Title: VRK1, Serine/threonine-protein kinase VRK1, Homo sapiens (entries 1 to 263 of 789)

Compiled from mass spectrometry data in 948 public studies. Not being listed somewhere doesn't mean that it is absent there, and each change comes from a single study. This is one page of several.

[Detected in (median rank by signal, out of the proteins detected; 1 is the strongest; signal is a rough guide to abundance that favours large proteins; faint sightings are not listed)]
NALM-6 cells: no. 450 of 8100 (1 study)
D283 Med cells: no. 580 of 9600 (1 study)
vertebra bone marrow: no. 460 of 5400 (1 study)
RC-K8 cells: no. 560 of 7800 (1 study)
KG-1a cells: no. 500 of 6000 (1 study)
RS4;11 cells: no. 500 of 5800 (1 study)
HEK293 Flp-In cells: no. 630 of 8400 (1 study)
ML-2 cells: no. 530 of 5800 (1 study)
SEM cells: no. 650 of 8100 (1 study)
NCI-H660 cells: no. 710 of 9500 (1 study)
SK-MEL-147 cells: no. 650 of 8000 (1 study)
PLB-985 cells: no. 570 of 5900 (1 study)
HD-MB03 cells: no. 490 of 4300 (2 studies, 440 to 530)
Flp-In 293 cells: no. 660 of 7700 (1 study)
neural progenitor cells: no. 670 of 7300 (3 studies, 520 to 900)
HEL92.1.7 cells: no. 600 of 5800 (1 study)
KYSE-270 cells: no. 730 of 8300 (1 study)
osteosarcoma cells: no. 680 of 7100 (1 study)
LP-1 cells: no. 730 of 8100 (1 study)
UT-7 cells: no. 620 of 5900 (1 study)
DKFZ-BT40 cells: no. 620 of 5600 (1 study)
giant cell tumor of bone cells: no. 700 of 7000 (1 study)
143B cells: no. 600 of 4500 (1 study)
KG-1 cells: no. 710 of 6000 (1 study)
OCI-AML5 cells: no. 710 of 5900 (1 study)
SIG-M5 cells: no. 710 of 5800 (1 study)
293T cells (Homo sapiens with Severe acute respiratory syndrome coronavirus 2): no. 820 of 7600 (1 study)
Jurkat cells: no. 730 of 5900 (18 studies, middle half 490 to 1100)
WaGa cells (Homo sapiens with Merkel cell polyomavirus): no. 610 of 4200 (1 study)
HL-60 cells: no. 640 of 4600 (6 studies, 560 to 2000)
T-REx-293 cells: no. 800 of 7100 (2 studies, 730 to 870)
U937 cells: no. 730 of 5400 (6 studies, 470 to 1400)
SET-2 cells: no. 770 of 5900 (1 study)
EOL-1 cells: no. 780 of 5900 (1 study)
LUHMES cells: no. 700 of 4700 (2 studies, 620 to 780)
BLM cells: no. 910 of 7700 (1 study)
Mono-Mac-6 cells: no. 820 of 6000 (1 study)
HPB-ALL cells: no. 600 of 3200 (1 study)
ME-1 cells: no. 800 of 5800 (1 study)
stem cell-derived cerebral organoids: no. 790 of 5600 (1 study)
low-density neutrophils: no. 620 of 3200 (1 study)
embryonic stem cells: no. 920 of 7200 (5 studies, 610 to 1300)
K562 cells: no. 850 of 6000 (22 studies, middle half 600 to 1100)
SCaBER cells: no. 800 of 5400 (1 study)
OV81.2 cells: no. 920 of 7200 (1 study)
Burkitt lymphoma tumor: no. 770 of 4900 (1 study)
OPM-2 cells: no. 1000 of 8100 (1 study)
OV231 cells: no. 950 of 7200 (1 study)
SD-1 cells: no. 850 of 5700 (1 study)
HK-2 cells (Homo sapiens with Severe acute respiratory syndrome coronavirus 2): no. 750 of 4300 (1 study)
EA.hy926 cells: no. 1000 of 7900 (2 studies, 770 to 1300)
PL-21 cells: no. 870 of 5700 (1 study)
HAP1 cells: no. 960 of 7000 (12 studies, middle half 730 to 1500)
iPSC-derived cardiac cells: no. 950 of 6800 (1 study)
OVCAR-3 cells: no. 1100 of 8700 (2 studies, 590 to 1600)
U1 cells (Homo sapiens with Human immunodeficiency virus 1): no. 930 of 6400 (1 study)
MM6 cells: no. 900 of 5900 (1 study)
cortical plate: no. 600 of 2600 (1 study)
embryoid bodies: no. 1000 of 7200 (1 study)
iPSC-derived neuronal cells: no. 1000 of 7600 (1 study)
KM12 cells: no. 870 of 5500 (2 studies, 860 to 890)
Merkel cell carcinoma xenograft tumor (Homo sapiens with Mus musculus): no. 1200 of 11000 (1 study)
CD4+ T cells: no. 860 of 5200 (4 studies, 440 to 1200)
B-ALL cells: no. 510 of 1800 (1 study)
DKFZ-BT66 cells: no. 910 of 5700 (1 study)
AML blasts: no. 920 of 5800 (2 studies, 230 to 1600)
293T cells: no. 890 of 5400 (2 studies, 830 to 960)
T-ALL cells: no. 840 of 4800 (2 studies, 500 to 1200)
acute myeloid leukemia cells: no. 800 of 4300 (1 study)
gastric cancer cell lines: no. 1100 of 7500 (1 study)
HMy2.C1R cells: no. 1100 of 7700 (1 study)
PSN1 cells: no. 1200 of 8900 (1 study)
SUP-T1 cells: no. 640 of 2700 (2 studies)
JeKo-1 cells: no. 920 of 5500 (1 study)
KBM-7 cells: no. 1100 of 7500 (1 study)
OCI-Ly1 cells: no. 1100 of 7900 (1 study)
cervical squamous cell carcinoma cells: no. 1000 of 6300 (1 study)
TEX cells: no. 1000 of 6800 (1 study)
mobilized peripheral blood CD34+ cells: no. 1100 of 8300 (1 study)
neural stem cells: no. 1200 of 8400 (2 studies, 650 to 1700)
PeTa cells: no. 770 of 3700 (1 study)
Huh7 cells (Homo sapiens with MERS coronavirus): no. 1100 of 6900 (1 study)
DAOY cells: no. 980 of 5900 (2 studies, 580 to 1400)
MKL-1 cells (Homo sapiens with Merkel cell polyomavirus): no. 800 of 3900 (1 study)
SUIT-2.028 cells: no. 540 of 1700 (1 study)
SNU-C5 cells (Homo sapiens with Escherichia coli): no. 1200 of 9100 (1 study)
peripheral blood AML blasts: no. 960 of 5500 (1 study)
ovarian clear cell carcinoma cells: no. 1000 of 6100 (1 study)
pelvis bone marrow: no. 960 of 5500 (1 study)
LPS141 cells: no. 1100 of 6600 (1 study)
MCF7 and T47D cells: no. 1100 of 7400 (1 study)
1BR3-hTERT cells: no. 1100 of 7400 (1 study)
cultured breast cell line: no. 1100 of 6900 (1 study)
SK-MEL-2 cells: no. 1100 of 6600 (1 study)
ventricular zone: no. 670 of 2600 (1 study)
CD4+ CAR-T cells: no. 950 of 5100 (1 study)
double-positive cells: no. 1000 of 5800 (1 study)
OCI-AML2 cells: no. 970 of 5200 (2 studies, 650 to 1300)
OCI cells: no. 720 of 2900 (1 study)
induced pluripotent stem cells: no. 1200 of 7500 (16 studies, middle half 1100 to 1500)
GP2d cells: no. 1100 of 6200 (1 study)
CCRF-CEM cells: no. 830 of 3600 (1 study)
KM12L4a cells: no. 1000 of 5600 (1 study)
MNT-1 cells: no. 1000 of 5800 (2 studies, 740 to 1400)
Ewing sarcoma xenograft tumors (Homo sapiens with Mus musculus): no. 1100 of 5600 (1 study)
SNU-C5 cells: no. 1300 of 8000 (1 study)
SKM-1 cells: no. 1100 of 6000 (1 study)
KM12SM cells: no. 1200 of 6700 (1 study)
DU145 cells: no. 1100 of 6200 (2 studies, 660 to 1600)
pelvis: no. 1100 of 5400 (1 study)
prostate cancer cells: no. 1300 of 8400 (2 studies, 1100 to 1600)
SU.86.86 cells: no. 1300 of 7900 (1 study)
HEK293T cells: no. 1100 of 5400 (43 studies, middle half 840 to 1400)
A673 cells: no. 1100 of 5900 (2 studies, 890 to 1400)
KARPAS-45 cells: no. 850 of 3400 (1 study)
lymphoma cell lines: no. 1400 of 9100 (1 study)
activated CD4+ T cells: no. 880 of 3400 (1 study)
MEL202 R625G-DEG cells: no. 1300 of 7900 (1 study)
imBMEP-A cells: no. 890 of 3500 (1 study)
NB4 cells: no. 1100 of 4900 (2 studies, 800 to 1300)
leukemic stem/progenitor cells: no. 1300 of 7800 (1 study)
RPMI-8226 cells: no. 1200 of 6200 (2 studies, 1000 to 1300)
SW480 cells: no. 1200 of 6700 (8 studies, middle half 1200 to 1600)
iPSC-derived cardiomyocytes: no. 1200 of 6200 (5 studies, 700 to 4400)
neurons: no. 1200 of 5800 (1 study)
MOLM-13 cells: no. 1200 of 5800 (3 studies, 780 to 1200)
C1R cells: no. 730 of 2200 (1 study)
U-87 MG cells: no. 1300 of 7400 (3 studies, 380 to 1900)
peripheral blood leukemia cells: no. 1200 of 5600 (3 studies, 1100 to 1400)
RH36 cells: no. 1000 of 4300 (1 study)
blood neutrophils: no. 960 of 3800 (9 studies, middle half 850 to 1100)
testis: no. 1200 of 5700 (1 study)
T2 cells: no. 1100 of 4700 (1 study)
CD34+ hematopoietic stem/progenitor cells: no. 1300 of 7000 (1 study)
HEK293 cells: no. 1200 of 6000 (47 studies, middle half 920 to 1500)
H441 cells: no. 1400 of 7700 (2 studies, 1300 to 1400)
HSC-6 cells: no. 900 of 3200 (1 study)
LOUCY cells: no. 960 of 3600 (1 study)
OCI-AML3 cells: no. 1000 of 4300 (3 studies, 920 to 1400)
iPSC-derived neural cells: no. 1500 of 8300 (1 study)
MOLT-16 cells: no. 930 of 3400 (1 study)
bone marrow mesenchymal stem cells: no. 1400 of 7100 (1 study)
CD34+ bone marrow cells: no. 1000 of 4100 (1 study)
HaCaT cells (Homo sapiens with Human alphaherpesvirus 1): no. 1200 of 5800 (1 study)
P12-ICHIKAWA cells: no. 940 of 3300 (1 study)
blastocyst: no. 1200 of 5800 (1 study)
THP-1 cells: no. 1100 of 4800 (17 studies, middle half 880 to 1700)
Huh7 cells (Homo sapiens with SARS coronavirus): no. 1300 of 6500 (1 study)
glioma stem cells: no. 1400 of 7000 (3 studies, 1300 to 2500)
telencephalic organoids: no. 1300 of 5900 (1 study)
MV4-11 cells: no. 1300 of 6300 (6 studies, 640 to 1900)
iPSC-derived midbrain progenitor cells: no. 1400 of 6700 (1 study)
SeAx cells: no. 980 of 3500 (1 study)
triple-negative breast cancer cells: no. 800 of 2300 (1 study)
MRC-5 cells: no. 1000 of 3500 (1 study)
cancer cell lines: no. 1400 of 6900 (2 studies, 1300 to 1500)
trophectoderm-like cells: no. 1600 of 8600 (1 study)
brain endothelial cells: no. 1600 of 8500 (1 study)
HCT116 cells: no. 1200 of 5100 (34 studies, middle half 1000 to 1500)
Expi293F cells: no. 1000 of 3400 (1 study)
JJN-3 cells: no. 1600 of 8400 (1 study)
urothelial tumoroids: no. 1100 of 3800 (1 study)
Huh7 cells (Homo sapiens with Severe acute respiratory syndrome coronavirus 2): no. 1300 of 5900 (2 studies, 1200 to 1400)
PEER cells: no. 1000 of 3400 (1 study)
MEG-01 cells: no. 1500 of 7300 (2 studies, 510 to 2400)
CD8+ CAR-T cells: no. 1400 of 6400 (1 study)
AC16 cells (Homo sapiens with Severe acute respiratory syndrome coronavirus 2): no. 1200 of 4400 (1 study)
H460 cells: no. 1200 of 4800 (2 studies, 420 to 2000)
SNU-423 cells: no. 1400 of 6600 (1 study)
Kasumi-1 cells: no. 1200 of 4500 (3 studies, 530 to 1400)
LM2 cells: no. 1500 of 7400 (1 study)
thymus: no. 980 of 3100 (1 study)
RKO cells: no. 1300 of 5200 (9 studies, middle half 1000 to 1500)
induced regulatory T cells: no. 1100 of 3500 (1 study)
THP-1 cells (Homo sapiens with Semliki Forest virus): no. 1300 of 4900 (1 study)
SK-N-BE(2) cells (Homo sapiens with Human alphaherpesvirus 3): no. 1400 of 5600 (1 study)
SCC-25 cells: no. 1000 of 3300 (1 study)
vertebra: no. 1400 of 5700 (1 study)
SW620 cells: no. 1500 of 6700 (4 studies, 1300 to 1700)
NBL-S cells: no. 1100 of 3900 (1 study)
MDA-MB-231-LM2 cells: no. 1400 of 5600 (1 study)
RD cells: no. 1600 of 7700 (2 studies, 1300 to 1900)
LS1034 cells: no. 1600 of 7900 (1 study)
Ramos cells: no. 1200 of 4500 (5 studies, 680 to 2800)
CHLA-266 cells: no. 970 of 2700 (1 study)
A2780 cells: no. 1600 of 7300 (3 studies, 530 to 2300)
iPSC-derived podocytes: no. 1100 of 3400 (1 study)
BxPC-3 cells: no. 1100 of 3400 (2 studies)
OVCAR-8 cells: no. 1500 of 6300 (2 studies, 900 to 2100)
HEL cells: no. 1400 of 5500 (1 study)
SUM159PT cells: no. 1400 of 5600 (5 studies, 1300 to 2100)
Huh7 xenograft tumor (Homo sapiens with Mus musculus): no. 1300 of 4400 (1 study)
A549 cells (Homo sapiens with Simian adenovirus Y25 with Severe acute respiratory syndrome coronavirus 2): no. 1500 of 6400 (1 study)
glioblastoma cells: no. 1600 of 7200 (3 studies, 1100 to 3400)
1321N1 cells: no. 2000 of 11000 (1 study)
SW1463 cells: no. 1800 of 8600 (1 study)
MelJuSo cells: no. 1400 of 5000 (2 studies, 1200 to 1500)
KMS-34 cells: no. 1300 of 4700 (1 study)
HLE-B3 cells: no. 1300 of 4600 (1 study)
colorectal cancer organoids: no. 1500 of 6200 (3 studies, 1200 to 1900)
bone marrow plasma cells: no. 1500 of 5900 (1 study)
MOLT-4 cells: no. 1500 of 5600 (2 studies, 700 to 2200)
B cells: no. 1300 of 4400 (2 studies, 1100 to 1500)
stem cell-derived islets: no. 1300 of 4700 (1 study)
ALL-SIL cells: no. 1100 of 3300 (1 study)
blood serum: no. 720 of 1300 (1 study)
Huh7 cells: no. 1700 of 7300 (10 studies, middle half 1300 to 1900)
KM12C cells: no. 1600 of 6800 (1 study)
aortic endothelial cells: no. 1800 of 8600 (1 study)
Patu-T cells: no. 1100 of 2800 (1 study)
HSB-2 cells: no. 1200 of 3300 (1 study)
Caco-2 cells (Homo sapiens with Severe acute respiratory syndrome coronavirus 2): no. 1400 of 5100 (4 studies, 1200 to 1800)
BT-549 cells: no. 1700 of 7200 (2 studies, 1200 to 2200)
HSMM-C3 cells: no. 1300 of 4100 (1 study)
CD4+CCR6+ T cells: no. 1400 of 5000 (1 study)
SCC13 cells: no. 1300 of 4400 (1 study)
iPS cells: no. 1300 of 3800 (4 studies, 1100 to 1600)
Caco-2 cells: no. 1500 of 5700 (4 studies, 1200 to 4300)
NIH:OVCAR-3 cells: no. 1400 of 4900 (1 study)
THP-1 macrophages (Homo sapiens with Vaccinia virus): no. 1700 of 7200 (1 study)
cultured cancer cells: no. 1900 of 8300 (1 study)
RD cells (Homo sapiens with Enterovirus A71): no. 1100 of 2600 (1 study)
NCI-H929 cells: no. 1900 of 8500 (1 study)
HaCaT cells: no. 1700 of 7100 (4 studies, 1200 to 2300)
22Rv1 cells: no. 1500 of 5200 (7 studies, 950 to 3000)
NCH82 cells: no. 1100 of 2600 (1 study)
neutrophils: no. 1200 of 3100 (4 studies, 870 to 1900)
HEK293A cells: no. 1400 of 4400 (1 study)
C-28/I2 cells: no. 1300 of 3800 (1 study)
HEK293T cells (Homo sapiens with Severe acute respiratory syndrome coronavirus 2): no. 1500 of 5200 (1 study)
cerebral organoids: no. 1500 of 5100 (8 studies, middle half 1200 to 1800)
PEO1 cells: no. 1700 of 6300 (1 study)
iPSC-derived retinal pigment epithelium: no. 1900 of 7600 (1 study)
urothelial tumor cells: no. 1300 of 3700 (1 study)
HBEC3-KT cells: no. 1500 of 4600 (1 study)
SK-N-SH cells (Homo sapiens with Severe acute respiratory syndrome coronavirus 2): no. 1500 of 4600 (1 study)
kidney endothelial cells: no. 2000 of 8500 (1 study)
LNCaP-abl cells: no. 940 of 1900 (1 study)
colon cancer cells: no. 1700 of 6100 (1 study)
breast cell lines: no. 1100 of 2300 (1 study)
SH-SY5Y cells: no. 1900 of 7500 (13 studies, middle half 1700 to 2400)
osteoblasts: no. 1800 of 7100 (1 study)
OKF6/TERT1 cells: no. 1400 of 4100 (1 study)
KCNR cells: no. 2100 of 8700 (1 study)
Calu-3 cells: no. 1900 of 7400 (2 studies, 1200 to 2600)
NT2-D1 cells: no. 1500 of 4800 (1 study)
prostate tumor orthograft (Homo sapiens with Mus musculus): no. 1200 of 3000 (1 study)
NLF cells: no. 1300 of 3600 (1 study)
CD8+ T cell clones: no. 1200 of 2800 (1 study)
UM-UC-3 cells: no. 1400 of 4100 (2 studies, 1000 to 1800)
COR-L24 cells: no. 2000 of 8500 (1 study)
HT-29 cells: no. 1900 of 7100 (6 studies, 1400 to 3000)
hematopoietic stem cells: no. 1300 of 3500 (1 study)
tumor pericytes: no. 1700 of 5600 (1 study)
T24 cells: no. 1700 of 5700 (3 studies, 1400 to 1800)
T cells: no. 1500 of 4400 (5 studies, 860 to 1700)
iPSC-derived cardioids: no. 1500 of 4600 (1 study)
skull bone marrow: no. 1500 of 4300 (1 study)
peripheral blood mononuclear cells: no. 1700 of 5900 (5 studies, 1200 to 3600)
Hep3B2.1-7 cells: no. 1800 of 6600 (1 study)
naive B cells: no. 1300 of 3300 (2 studies, 910 to 1700)
cholangiocytes: no. 2000 of 7500 (1 study)
MCF-7 cells: no. 1700 of 5400 (25 studies, middle half 1300 to 1800)